Gtpbp1, GTP-binding protein 1, Mus musculus (entries 1 to 154 of 309)

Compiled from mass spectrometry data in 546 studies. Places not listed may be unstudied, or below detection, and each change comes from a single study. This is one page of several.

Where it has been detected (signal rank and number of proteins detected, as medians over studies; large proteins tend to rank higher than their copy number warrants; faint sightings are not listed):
- induced regulatory T cells | no. 500 of 3800 (1 study)
- reticulocytes | no. 380 of 2000 (1 study)
- embryo head | no. 890 of 7400 (1 study)
- preCFU-E bone marrow progenitors | no. 850 of 4400 (1 study)
- Th2 cells | no. 1100 of 7200 (2 studies, 1000 to 1100)
- blood progenitor cells | no. 1200 of 8300 (1 study)
- preMegE bone marrow progenitors | no. 840 of 4200 (1 study)
- naive CD8+ T cells | no. 890 of 4700 (2 studies, 740 to 1000)
- T cells | no. 1000 of 6100 (3 studies, 1000 to 2000)
- neocortex | no. 980 of 5100 (1 study)
- neural retina | no. 1100 of 6200 (2 studies, 840 to 1400)
- thymus | no. 1300 of 7800 (3 studies, 910 to 1400)
- cortical neurons (Mus musculus with West Nile virus) | no. 1000 of 4800 (1 study)
- cytotoxic T cells | no. 1200 of 6600 (5 studies, 920 to 1300)
- T-cell blasts | no. 950 of 4100 (1 study)
- lineage-negative bone marrow cells | no. 940 of 4000 (1 study)
- retina | no. 990 of 4400 (13 studies, middle half 910 to 1200)
- pancreas | no. 1300 of 7000 (3 studies, 1200 to 1500)
- somites | no. 1300 of 7500 (1 study)
- anterior presomitic mesoderm | no. 1400 of 7500 (1 study)
- activated splenocytes | no. 1100 of 5000 (1 study)
- lymph node T cells | no. 1300 of 7000 (1 study)
- activated B cells | no. 1400 of 7800 (2 studies, 1300 to 1500)
- bone marrow pro/pre-B cells | no. 1000 of 4200 (1 study)
- γδT17 cells | no. 1300 of 6100 (1 study)
- cardiac outflow tract | no. 1300 of 6200 (1 study)
- LM3 cells | no. 1200 of 5800 (1 study)
- CD8+ T cells | no. 1300 of 6600 (13 studies, middle half 1200 to 1500)
- mast cells | no. 1300 of 6600 (1 study)
- AML cells | no. 1200 of 5600 (1 study)
- round spermatids | no. 1300 of 6100 (2 studies, 820 to 1800)
- CD4+ T cells | no. 1400 of 6600 (8 studies, middle half 1300 to 1600)
- natural killer cells | no. 1100 of 4600 (2 studies, 1000 to 1300)
- activated CD4+ T cells | no. 1200 of 4600 (2 studies, 1100 to 1200)
- bone marrow | no. 1200 of 4400 (4 studies, 750 to 1600)
- posterior presomitic mesoderm | no. 1500 of 7400 (1 study)
- spleen | no. 1400 of 6300 (12 studies, middle half 1200 to 1600)
- pluripotent stem cells | no. 1500 of 7000 (1 study)
- spinal cord macrophages | no. 1600 of 8400 (1 study)
- embryonic cerebral cortex | no. 1400 of 6200 (2 studies, 930 to 1900)
- aortic root | no. 890 of 2400 (1 study)
- Ba/F3 cells | no. 1300 of 4900 (3 studies, 1200 to 1300)
- head | no. 1400 of 5800 (1 study)
- colon epithelium (Mus musculus with Citrobacter rodentium) | no. 1500 of 6300 (1 study)
- retinal progenitor cells | no. 1300 of 4700 (1 study)
- B cells | no. 1500 of 6000 (3 studies, 1200 to 1800)
- primary myoblasts | no. 1500 of 6000 (1 study)
- bone marrow inflammatory monocytes | no. 1600 of 6700 (1 study)
- LLC cells | no. 1500 of 5500 (1 study)
- C2C12 cells | no. 1600 of 6100 (2 studies, 1200 to 1900)
- MutuDC cells | no. 1600 of 6400 (1 study)
- gastruloids | no. 1400 of 5000 (1 study)
- iKras PDAC cells | no. 1400 of 5100 (1 study)
- B16 cells | no. 1500 of 5600 (1 study)
- NCU10K cells | no. 1200 of 3600 (1 study)
- bone marrow monocytes | no. 1300 of 4100 (1 study)
- NIH-3T3 cells | no. 1500 of 5300 (6 studies, 1300 to 2700)
- naive CD4+ T cells | no. 1200 of 3500 (4 studies, 890 to 1300)
- RAW264.7 cells | no. 1500 of 5100 (4 studies, 910 to 1700)
- forebrain excitatory neurons | no. 1400 of 4700 (1 study)
- paw skin | no. 1800 of 6900 (2 studies, 1500 to 2000)
- Pfa1 cells | no. 1400 of 4100 (1 study)
- Paneth cells | no. 1500 of 4600 (1 study)
- activated T cells | no. 1000 of 2300 (1 study)
- dentate gyrus | no. 1500 of 4700 (1 study)
- lens | no. 1200 of 3100 (2 studies, 870 to 1600)
- glomerulus | no. 1700 of 6100 (3 studies, 1200 to 2800)
- spleen B cells | no. 1700 of 5900 (2 studies)
- Paneth cells (Mus musculus with Salmonella enterica) | no. 1500 of 4600 (1 study)
- lung adenocarcinoma cells | no. 1700 of 5500 (1 study)
- blood myeloid cells | no. 1700 of 6000 (1 study)
- MEF cells | no. 1600 of 5100 (1 study)
- B16-F10 cells | no. 1900 of 7400 (1 study)
- spermatogonia | no. 1800 of 5900 (2 studies, 1700 to 1900)
- immortalized macrophages | no. 1600 of 4900 (1 study)
- bone marrow neutrophils | no. 1500 of 4000 (3 studies, 850 to 2000)
- Neuro-2a cells | no. 1900 of 6900 (3 studies, 1400 to 2200)
- mammary tumor cells | no. 1200 of 2700 (1 study)
- spinal cord neural stem cells | no. 1700 of 5400 (1 study)
- Hepa 1-6 cells | no. 1800 of 6100 (2 studies, 1600 to 2100)
- forearm bone | no. 1900 of 6400 (1 study)
- large intestine | no. 2000 of 7300 (1 study)
- preosteoclasts | no. 1800 of 5600 (1 study)
- neuroblastoma tumor | no. 2200 of 8200 (2 studies, 2000 to 2300)
- cancer-associated fibroblasts | no. 1800 of 5500 (1 study)
- CLU177 cells | no. 1500 of 4100 (1 study)
- BMA3.1A7 cells | no. 1800 of 5500 (1 study)
- fibroblasts | no. 1900 of 6400 (2 studies, 1700 to 2200)
- cortical neurons | no. 1800 of 5800 (6 studies, 1000 to 2900)
- skin | no. 1800 of 5500 (2 studies, 1800 to 1900)
- spermatocytes | no. 2100 of 7000 (1 study)
- embryonic stem cells | no. 1700 of 4900 (26 studies, middle half 1400 to 2400)
- femur | no. 2000 of 6200 (1 study)
- IMG microglial cells | no. 2200 of 7700 (2 studies, 2000 to 2300)
- pre-B cells | no. 1400 of 3000 (2 studies, 1100 to 1700)
- small cell lung cancer cells | no. 1900 of 5700 (1 study)
- muscle satellite cells | no. 1300 of 2700 (1 study)
- neural progenitor cells | no. 1700 of 4600 (2 studies, 1500 to 1900)
- kidney glomerulus | no. 2400 of 8800 (1 study)
- hematopoietic progenitor cells | no. 2100 of 6600 (1 study)
- glomerular endothelial cells | no. 1600 of 4000 (1 study)
- microglia | no. 2000 of 6100 (8 studies, middle half 1800 to 2300)
- pelvis | no. 2000 of 6100 (1 study)
- NSC-34 cells | no. 2100 of 6300 (1 study)
- lung neutrophils | no. 1600 of 4000 (2 studies, 1100 to 2200)
- liver endothelial cells | no. 1700 of 4100 (1 study)
- pancreatic cancer organoids | no. 1900 of 5100 (1 study)
- C2C12 myoblasts | no. 1100 of 1700 (1 study)
- sperm | no. 1700 of 4200 (1 study)
- thoracic aorta | no. 2300 of 7900 (1 study)
- leukemia stem cells | no. 2100 of 6100 (2 studies, 1900 to 2200)
- skin fibroblasts | no. 1900 of 5400 (1 study)
- lung tumor-derived cells | no. 1100 of 1800 (1 study)
- MH22a cells | no. 2100 of 6300 (1 study)
- Hoxb8-derived neutrophils | no. 1700 of 3900 (1 study)
- cultured microglia | no. 2300 of 7000 (1 study)
- colon (Mus musculus with Citrobacter rodentium) | no. 1900 of 4700 (1 study)
- cortical cultures | no. 1400 of 2700 (2 studies, 670 to 2100)
- J774A.1 cells | no. 2100 of 5900 (1 study)
- marginal zone B cells | no. 1900 of 4900 (1 study)
- splenic marginal zone B cells | no. 1900 of 4900 (1 study)
- nucleus accumbens | no. 2000 of 5400 (1 study)
- CT26 cells | no. 1300 of 2100 (1 study)
- heart left ventricle | no. 1900 of 5000 (3 studies, 1300 to 2500)
- muscle stem cells | no. 2100 of 5900 (2 studies, 1800 to 2500)
- cerebellum | no. 2200 of 6000 (7 studies, 1400 to 3400)
- neural stem cells | no. 1800 of 4000 (3 studies, 780 to 1900)
- lung fibroblasts | no. 2400 of 7100 (1 study)
- hippocampal neurons | no. 2400 of 7300 (2 studies, 2000 to 2800)
- oocytes | no. 1700 of 3700 (3 studies, 1700 to 2100)
- alveolar macrophages | no. 1800 of 4000 (1 study)
- jejunum | no. 2500 of 7600 (2 studies, 2100 to 2900)
- olfactory bulb | no. 2100 of 5200 (2 studies, 2000 to 2100)
- Hoxb8 progenitor cells | no. 2000 of 4800 (1 study)
- forepaw | no. 1700 of 3500 (1 study)
- thalamus | no. 2700 of 8800 (1 study)
- cecum | no. 1900 of 4200 (1 study)
- tail tendon | no. 1400 of 2300 (1 study)
- CGR8 cells | no. 2300 of 6000 (1 study)
- lung | no. 2300 of 6000 (16 studies, middle half 2000 to 2800)
- prefrontal cortex | no. 2200 of 5600 (4 studies, 1900 to 2900)
- glomeruli | no. 2900 of 9700 (1 study)
- corpus callosum | no. 2100 of 5100 (2 studies, 2000 to 2200)
- gonadal adipose tissue | no. 2400 of 6400 (1 study)
- embryonic fibroblasts | no. 2200 of 5500 (23 studies, middle half 1500 to 2500)
- bone marrow-derived dendritic cells | no. 1700 of 3200 (1 study)
- mesangial cells | no. 1800 of 3500 (1 study)
- mIMCD-3 cells | no. 2200 of 5100 (2 studies, 1200 to 3100)
- calvarial osteoblasts | no. 2100 of 4800 (1 study)
- embryo | no. 2300 of 5400 (2 studies, 1900 to 2600)
- frontal cortex | no. 2300 of 5400 (2 studies, 2200 to 2300)
- spinal cord stem cell cultures | no. 2200 of 4900 (1 study)
- pancreatic epithelial cells | no. 2300 of 5400 (1 study)
- intestine | no. 2700 of 7600 (3 studies, 1200 to 4000)